Mus musculus Butyrophilin-like protein 9 (Btnl9)

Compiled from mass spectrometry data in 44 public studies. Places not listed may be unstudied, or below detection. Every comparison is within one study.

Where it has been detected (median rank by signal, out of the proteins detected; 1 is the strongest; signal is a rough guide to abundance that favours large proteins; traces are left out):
adipose tissue — #1300 of 6500 (1 study)
heart endothelial cells — #550 of 820 (1 study)
liver endothelial cells — #1400 of 4100 (1 study)
gonadal white adipocytes — #2100 of 7600 (1 study)
brown adipose tissue — #1700 of 4700 (8 studies, middle half 1500 to 2000)
gonadal adipose tissue — #2100 of 6400 (1 study)
kidney glomerulus — #2500 of 8800 (1 study)
subcutaneous adipose tissue — #2100 of 6200 (2 studies, 1900 to 2300)
epididymal white adipose tissue — #2200 of 6700 (2 studies)
fetal liver HSPCs — #1700 of 3800 (1 study)
subcutaneous white adipose tissue — #2300 of 7100 (2 studies, 2000 to 2600)
visceral adipose tissue — #2300 of 6300 (2 studies, 2100 to 2600)
glomerulus — #2700 of 7400 (2 studies, 2400 to 3000)
heart — #2500 of 4800 (13 studies, middle half 2300 to 3000)
left ventricle — #2600 of 4800 (3 studies, 2400 to 3000)
cardiomyocytes — #3000 of 5800 (2 studies, 2200 to 3800)
heart left ventricle — #3000 of 5100 (1 study)
glomeruli — #4100 of 9700 (1 study)
right ventricle — #2900 of 4800 (2 studies, 2600 to 3300)
liver sinusoidal endothelial cells — #3700 of 6500 (1 study)
kidney — #5200 of 7900 (3 studies, 5100 to 6300)

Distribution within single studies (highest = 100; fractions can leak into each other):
subcutaneous white adipose tissue 100, gonadal adipose tissue 86, heart 51, stomach 30, down to kidney 25

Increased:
high-fat diet-induced obesity vs chow-fed control, in inguinal white adipose tissue of adult male C57BL/6J mice: 1.6× (n=5)
high-fat diet and L-NAME vs standard chow diet, in left ventricle of adult mice: 2.1× (n=5)
high-fat diet, L-NAME and chronic hypoxia vs standard chow diet, in left ventricle of adult mice: 2.4× (n=5)
CDAHFD vs regular chow, in liver of mice: 1.6× (n=6)
CGI-58 ASO vs control ASO, both on CDAHFD, in liver of mice fed a choline-deficient, L-amino acid-defined, high-fat diet: 1.6× (n=6)
high-fat diet, L-NAME and chronic hypoxia vs standard chow diet, in right ventricle of adult mice: 2.3× (n=4)
cligosiban vs vehicle gel, both with imiquimod, in back skin of adult mice: 1.6× (n=6)

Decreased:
4 weeks high-fat diet then 4 weeks chow vs 8 weeks regular chow, in epididymal visceral white adipose tissue of mice: 2.8× (n=5)
medium from Atg7 knockout adipocytes vs medium from wild type adipocytes, both on high-fat diet, in medium conditioned for 24 h by gonadal white adipose tissue adipocytes from high-fat-diet-fed mice: 2.6× (n=4)
advanced NASH (fibrotic) vs normal, in liver of mice: 2.8× (n=8)